**Proteome of human AC16 cells with RPL3 knockdown and RPL3L expression versus parental cells**

Mammalian ribosomes normally contain the large-subunit protein RPL3 (uL3), but heart and skeletal muscle instead use a paralog, RPL3L, and RPL3L variants are linked to cardiomyopathy. Here AC16 cells, a human ventricular cardiomyocyte-derived line, were engineered to express an shRNA against RPL3 together with wild-type RPL3L. They were compared with parental AC16 cells, and both were given doxycycline for 8 days.

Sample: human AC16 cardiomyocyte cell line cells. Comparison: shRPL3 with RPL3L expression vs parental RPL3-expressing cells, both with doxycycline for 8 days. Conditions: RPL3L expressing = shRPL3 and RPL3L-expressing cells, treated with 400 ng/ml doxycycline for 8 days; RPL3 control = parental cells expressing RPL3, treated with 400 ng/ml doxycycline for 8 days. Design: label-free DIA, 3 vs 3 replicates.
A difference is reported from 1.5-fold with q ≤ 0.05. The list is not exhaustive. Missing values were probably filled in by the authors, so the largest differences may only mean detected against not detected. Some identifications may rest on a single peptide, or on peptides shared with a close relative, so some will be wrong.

Of 6352 proteins compared, 37 were higher and 45 lower in “RPL3L expressing” than in “RPL3 control”.

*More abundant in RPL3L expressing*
Gene name	Protein	Fold	Replicates agreeing
RPL3L	Ribosomal protein uL3-like	11×	3/3
SYF2	Pre-mRNA-splicing factor SYF2	6.7×	3/3
NPM3	Nucleoplasmin-3	2.8×	3/3
SPATA20	Spermatogenesis-associated protein 20	2.4×	3/3
GPNMB	Transmembrane glycoprotein NMB	2.3×	3/3
LYRM7	Complex III assembly factor LYRM7	2.2×	3/3
RIN1	Ras and Rab interactor 1	2.1×	3/3
HIBADH	3-hydroxyisobutyrate dehydrogenase, mitochondrial	1.9×	3/3
CORO2B	Coronin-2B	1.9×	3/3
RNF10	E3 ubiquitin-protein ligase RNF10	1.9×	3/3
GTF3C5	General transcription factor 3C polypeptide 5	1.8×	3/3
TSR1	Pre-rRNA-processing protein TSR1 homolog	1.7×	3/3
COQ8A	Atypical kinase COQ8A, mitochondrial	1.7×	3/3
NFATC4	Nuclear factor of activated T-cells, cytoplasmic 4	1.7×	3/3
PHPT1	14 kDa phosphohistidine phosphatase	1.7×	3/3
PNPLA4	Patatin-like phospholipase domain-containing protein 4	1.7×	3/3
RIOK3	Serine/threonine-protein kinase RIO3	1.7×	3/3
DDB2	DNA damage-binding protein 2	1.6×	3/3
DNM1L	Dynamin-1-like protein	1.6×	3/3
KIF18B	Kinesin-like protein KIF18B	1.6×	3/3
DONSON	Protein downstream neighbor of Son	1.6×	3/3
VGLL3	Transcription cofactor vestigial-like protein 3	1.6×	3/3
BRWD1	Bromodomain and WD repeat-containing protein 1	1.6×	3/3
CKB	Creatine kinase B-type	1.6×	3/3
MTIF3	Translation initiation factor IF-3, mitochondrial	1.5×	3/3
PSMB9	Proteasome subunit beta type-9	1.5×	3/3
ACAA2	3-ketoacyl-CoA thiolase, mitochondrial	1.5×	3/3
SYTL2	Synaptotagmin-like protein 2	1.5×	3/3
FTH1	Ferritin heavy chain	1.5×	3/3
CENPV	Centromere protein V	1.5×	3/3
PARL	Presenilin-associated rhomboid-like protein, mitochondrial	1.5×	3/3
EIF5A2	Eukaryotic translation initiation factor 5A-2	1.5×	3/3
MME	Neprilysin	1.5×	3/3
PDCD2L	Programmed cell death protein 2-like	1.5×	3/3
PTP4A1	Protein tyrosine phosphatase type IVA 1	1.5×	3/3
MSRB3	Methionine-R-sulfoxide reductase B3	1.5×	3/3
JAK1	Tyrosine-protein kinase JAK1	1.5×	3/3

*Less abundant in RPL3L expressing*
Gene	Protein	Fold	Replicates agreeing
PRR11	Proline-rich protein 11	4.2×	3/3
NAF1	H/ACA ribonucleoprotein complex non-core subunit NAF1	3.3×	3/3
TMA7	Translation machinery-associated protein 7	2.1×	3/3
F2R	Proteinase-activated receptor 1	2×	3/3
MARCKS	Myristoylated alanine-rich C-kinase substrate	1.9×	3/3
PGS1	CDP-diacylglycerol--glycerol-3-phosphate 3-phosphatidyltransferase, mitochondrial	1.9×	3/3
LAPTM4A	Lysosomal-associated transmembrane protein 4A	1.8×	3/3
IBTK	Inhibitor of Bruton tyrosine kinase	1.8×	3/3
ARHGEF40	Rho guanine nucleotide exchange factor 40	1.7×	3/3
ITGA4	Integrin alpha-4	1.7×	3/3
GAN	Gigaxonin	1.7×	3/3
IDH1	Isocitrate dehydrogenase [NADP] cytoplasmic	1.7×	3/3
FZD7	Frizzled-7	1.7×	3/3
SLC7A11	Cystine/glutamate transporter	1.7×	3/3
ZFYVE19	Abscission/NoCut checkpoint regulator	1.6×	3/3
RPL36AL	Ribosomal protein eL42-like	1.6×	3/3
EEF2K	Eukaryotic elongation factor 2 kinase	1.6×	3/3
HMGCR	3-hydroxy-3-methylglutaryl-coenzyme A reductase	1.6×	3/3
CACUL1	CDK2-associated and cullin domain-containing protein 1	1.6×	3/3
KDELR2	ER lumen protein-retaining receptor 2	1.6×	3/3
TMEM200B	Transmembrane protein 200B	1.6×	3/3
DHCR7	7-dehydrocholesterol reductase	1.6×	3/3
C8orf33	UPF0488 protein C8orf33	1.6×	3/3
IRS2	Insulin receptor substrate 2	1.6×	3/3
POGLUT2	Protein O-glucosyltransferase 2	1.6×	3/3
UCHL1	Ubiquitin carboxyl-terminal hydrolase isozyme L1	1.6×	3/3
PDLIM5	PDZ and LIM domain protein 5	1.6×	3/3
EDIL3	EGF-like repeat and discoidin I-like domain-containing protein 3	1.6×	3/3
GALNT10	Polypeptide N-acetylgalactosaminyltransferase 10	1.6×	3/3
GNG5	Guanine nucleotide-binding protein G(I)/G(S)/G(O) subunit gamma-5	1.6×	3/3
MAGI1	Membrane-associated guanylate kinase, WW and PDZ domain-containing protein 1	1.6×	3/3
MAD2L1BP	MAD2L1-binding protein	1.6×	3/3
RABEP2	Rab GTPase-binding effector protein 2	1.5×	3/3
POLR3E	DNA-directed RNA polymerase III subunit RPC5	1.5×	3/3
BIN1	Myc box-dependent-interacting protein 1	1.5×	3/3
PTMA	Prothymosin alpha	1.5×	3/3
TCF25	Ribosome quality control complex subunit TCF25	1.5×	3/3
NFAT5	Nuclear factor of activated T-cells 5	1.5×	3/3
SERPINB2	Plasminogen activator inhibitor 2	1.5×	3/3
PCSK9	Proprotein convertase subtilisin/kexin type 9	1.5×	3/3
BUB1	Mitotic checkpoint serine/threonine-protein kinase BUB1	1.5×	3/3
NQO1	NAD(P)H dehydrogenase [quinone] 1	1.5×	3/3
TBX3	T-box transcription factor TBX3	1.5×	3/3
KIAA1143	Uncharacterized protein KIAA1143	1.5×	3/3
RPL3	Large ribosomal subunit protein uL3	1.5×	3/3

RPL3L shows the largest rise, about 10-fold, which fits its introduced expression. The remaining changes are mostly under 3-fold and don't form one clear pathway. Cholesterol synthesis enzymes HMGCR and DHCR7 are among the decreases. The engineered cells carry extra constructs and went through transduction and selection, so some differences could come from that rather than from the paralog swap.